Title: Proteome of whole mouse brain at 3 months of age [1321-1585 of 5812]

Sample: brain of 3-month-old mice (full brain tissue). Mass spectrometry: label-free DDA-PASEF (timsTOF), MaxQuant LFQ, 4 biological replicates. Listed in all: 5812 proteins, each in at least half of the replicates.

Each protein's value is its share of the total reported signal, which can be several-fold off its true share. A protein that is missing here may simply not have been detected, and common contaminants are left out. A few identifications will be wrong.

gene,accession,share (%)
Ptbp2,Q91Z31,0.014
Sh3gl1,Q62419,0.014
Vcan,Q62059,0.014
Caprin1,Q60865,0.014
Mfn2,Q80U63,0.014
Rbbp9,O88851,0.014
Fkbp3,Q62446,0.014
Wdr19,Q3UGF1,0.014
Slc25a13,Q9QXX4,0.014
Syngap1,F6SEU4,0.014
Dlg4,Q62108,0.014
Txn2,P97493,0.014
Scn1b,P97952,0.014
Ube2d3/Ube2d2,P61079,0.014
Erp29,P57759,0.014
Tuba8,Q9JJZ2,0.014
Mob4,Q6PEB6,0.013
Pdia4,P08003,0.013
Rbm3,O89086,0.013
Pde10a,Q8CA95,0.013
Pls3,Q99K51,0.013
Rgs7,O54829,0.013
Dtd1,Q9DD18,0.013
Slc25a23,Q6GQS1,0.013
Klc2,O88448,0.013
M6pr,P24668,0.013
Hnrnpf,Q9Z2X1,0.013
Lrrc59,Q922Q8,0.013
S100a13,P97352,0.013
Wdr47,Q8CGF6,0.013
Ephx1,Q9D379,0.013
Rock2,P70336,0.013
Stx7,O70439,0.013
Eif4a3,Q91VC3,0.013
Cpe,Q00493,0.013
Lypla1,P97823,0.013
Dpp10,Q6NXK7,0.013
Rnf214,Q8BFU3,0.013
Nckipsd,Q9ESJ4,0.013
Rnpep,Q8VCT3,0.013
Stk39,Q9Z1W9,0.013
Dnajb12,Q9QYI4,0.013
Aifm1,Q9Z0X1,0.013
Farp1,F8VPU2,0.013
Fermt2,Q8CIB5,0.013
Ptn,P63089,0.013
Psmd3,P14685,0.013
Rpn2,Q9DBG6,0.013
Nectin1,Q9JKF6,0.013
Eftud2,O08810,0.013
Eif4g1,Q6NZJ6,0.013
Eif4a1,P60843,0.013
Mycbp2,Q7TPH6,0.013
Cldn11,Q60771,0.013
Epha4,Q03137,0.013
Cope,O89079,0.013
Mtarc2,Q922Q1,0.013
Tmem30a,Q8VEK0,0.013
Anxa6,P14824,0.013
Rpl21,O09167,0.013
Tpp2,Q64514,0.013
Pgls,Q9CQ60,0.013
Thumpd1,Q99J36,0.013
Serpinb6,Q60854,0.013
Aldh1l2,Q8K009,0.013
Srgap3,Q812A2,0.013
Coq9,Q8K1Z0,0.013
Acot11,Q8VHQ9,0.013
Psmd11,Q8BG32,0.013
Aco1,P28271,0.013
Hnrnpll,Q921F4,0.013
Cbx3,P23198,0.013
Rb1cc1,Q9ESK9,0.013
RTRAF,Q9CQE8,0.013
Pcp2,P12660,0.013
Mpst,Q99J99,0.013
Srm,Q64674,0.013
Gnal,Q8CGK7,0.013
Eif2s1,Q6ZWX6,0.013
Pa2g4,P50580,0.013
Eif3h,Q91WK2,0.013
Kbtbd11,Q8BNW9,0.013
Syn3,Q8JZP2,0.013
Cops8,Q8VBV7,0.013
Rpl37a,P61514,0.013
Arhgef12,Q8R4H2,0.013
Kif2a,P28740,0.013
Appl1,Q8K3H0,0.013
Coro2a,Q8C0P5,0.013
Rpl26,P61255,0.013
Ppp6r2,Q8R3Q2,0.013
Plppr4,Q7TME0,0.013
Ddost,O54734,0.013
Ggt7,Q99JP7,0.013
Ipo5,Q8BKC5,0.013
Ap1m1,P35585,0.013
Pafah1b3,Q61205,0.013
U2af2,P26369,0.013
Vbp1,P61759,0.013
Pmm1,O35621,0.013
Fkbp2,P45878,0.013
Dst,Q91ZU6,0.013
Psmd2,Q8VDM4,0.013
Psmd13,Q9WVJ2,0.013
Chmp5,Q9D7S9,0.013
Ppm1a,P49443,0.013
Snu13,Q9D0T1,0.012
Pccb,Q99MN9,0.012
Psmc1,P62192,0.012
Osbpl8,B9EJ86,0.012
Rars1,Q9D0I9,0.012
Bag6,Q9Z1R2,0.012
Dhx9,O70133,0.012
Wbp2,P97765,0.012
Srsf1,Q6PDM2,0.012
Tra2b,P62996,0.012
Rheb,Q921J2,0.012
Crkl,P47941,0.012
Pfdn5,Q9WU28,0.012
Rftn2,Q8CHX7,0.012
Hras,Q61411,0.012
Ensa,P60840,0.012
Faf2,Q3TDN2,0.012
Slc23a2,Q9EPR4,0.012
Dgkb,Q6NS52,0.012
Bcs1l,Q9CZP5,0.012
Eif1,P48024,0.012
Rnf14,Q9JI90,0.012
Znf638,Q61464,0.012
Pip4k2c,Q91XU3,0.012
Ptk2b,Q9QVP9,0.012
Anks1b,Q8BIZ1,0.012
Cops6,O88545,0.012
Mcee,Q9D1I5,0.012
Aspa,Q8R3P0,0.012
Them6,Q80ZW2,0.012
Ppp3cb,P48453,0.012
Plxna4,Q80UG2,0.012
Prxl2b,Q9DB60,0.012
Ppp1r14a,Q91VC7,0.012
Ociad2,Q9D8W7,0.012
Slc1a6,O35544,0.012
Fkbp4,P30416,0.012
Rpl9,P51410,0.012
Rap1gap,A2ALS5,0.012
Calu,O35887,0.012
Fah,P35505,0.012
Chordc1,Q9D1P4,0.012
Atp6ap1,Q9R1Q9,0.012
Ablim2,Q8BL65,0.012
Ipo7,Q9EPL8,0.012
Dcps,Q9DAR7,0.012
Sez6l2,Q4V9Z5,0.012
Rps28,P62858,0.012
Eif4e,P63073,0.012
Hcn2,O88703,0.012
Cdc42bpb,Q7TT50,0.012
Ctsl,P06797,0.012
Pld3,O35405,0.012
Smcr8,Q3UMB5,0.012
Rps27,Q6ZWU9,0.012
Vcl,Q64727,0.012
Pgrmc2,Q80UU9,0.012
Pkn1,P70268,0.012
Cntn2,Q61330,0.012
Trap1,Q9CQN1,0.012
Hapln4,Q80WM4,0.012
Naca,P70670,0.012
Slc6a17,Q8BJI1,0.012
Scp2,P32020,0.012
Rps9,Q6ZWN5,0.012
Nudt21,Q9CQF3,0.012
Vps26b,Q8C0E2,0.012
Hnrnpc,Q9Z204,0.012
Map4,P27546,0.012
Uso1,Q9Z1Z0,0.012
Eif2s2,Q99L45,0.012
Map7d1,A2AJI0,0.012
Clasp2,Q8BRT1,0.012
Tpd52,Q62393,0.012
Stam,P70297,0.012
Stk32c,Q8QZV4,0.012
Myh9,Q8VDD5,0.012
Usp46,P62069,0.012
Eif2s3x,Q9Z0N1,0.012
Hspb1,P14602,0.012
Dnaja1,P63037,0.012
S100a1,P56565,0.012
Rps17,P63276,0.012
Adss1,P28650,0.012
Api5,O35841,0.012
Uba3,Q8C878,0.012
Nudt2,P56380,0.012
Ppp2r5d,Q7TNL5,0.012
Cpne5,Q8JZW4,0.012
Hsd17b4,P51660,0.012
Scamp3,O35609,0.012
Capza1,P47753,0.012
Ddx6,P54823,0.012
Uba5,Q8VE47,0.012
Pmpcb,Q9CXT8,0.012
Mtx1,P47802,0.012
Trim9,Q8C7M3,0.012
Hsbp1,Q9CQZ1,0.012
Gria3,Q9Z2W9,0.012
Nudc,O35685,0.012
Faah,O08914,0.012
Arpp19,P56212,0.011
Timm8a1,Q9WVA2,0.011
Nptxr,Q99J85,0.011
Zswim8,Q3UHH1,0.011
Gstm7,Q80W21,0.011
Madd,Q80U28,0.011
Prkar1b,P12849,0.011
Cdv3,Q4VAA2,0.011
Hnrnph2,P70333,0.011
Cacng3,Q9JJV5,0.011
Pde1a,Q61481,0.011
Pals2,Q9JLB0,0.011
Nup37,Q9CWU9,0.011
Psmd6,Q99JI4,0.011
Rasal1,Q9Z268,0.011
Tmed2,Q9R0Q3,0.011
Astn1,Q61137,0.011
Sptb,P15508,0.011
Rps23,P62267,0.011
Cab39,Q06138,0.011
Sec24c,G3X972,0.011
Ncs1,Q8BNY6,0.011
Cyb5a,P56395,0.011
Acsf2,Q8VCW8,0.011
Ssu72,Q9CY97,0.011
Trappc10,Q3TLI0,0.011
Trappc3,O55013,0.011
Slk,O54988,0.011
Sparcl1,P70663,0.011
Tiprl,Q8BH58,0.011
Cttnbp2,B9EJA2,0.011
Ppib,P24369,0.011
Pfdn2,O70591,0.011
Csde1,Q91W50,0.011
Akr1b10,G5E895,0.011
Marchf5,Q3KNM2,0.011
Gabbr1,Q9WV18,0.011
Mapk8ip3,Q9ESN9,0.011
Sar1b,Q9CQC9,0.011
Psip1,Q99JF8,0.011
Pls1,Q3V0K9,0.011
Tsfm,Q9CZR8,0.011
D430041D05Rik,A0A2R8VKG2,0.011
Nfu1,Q9QZ23,0.011
Hmox2,O70252,0.011
Eprs1,Q8CGC7,0.011
Cmtm5,Q9D6G9,0.011
Gps1,Q99LD4,0.011
Nap1l5,Q9JJF0,0.011
Celf2,Q9Z0H4,0.011
Mpc1,P63030,0.011
Tsnax,Q9QZE7,0.011
Gspt1,Q8R050,0.011
Mtmr1,Q9Z2C4,0.011
G3bp2,P97379,0.011
Xpnpep1,Q6P1B1,0.011
Ngef,Q8CHT1,0.011
Fahd1,Q8R0F8,0.011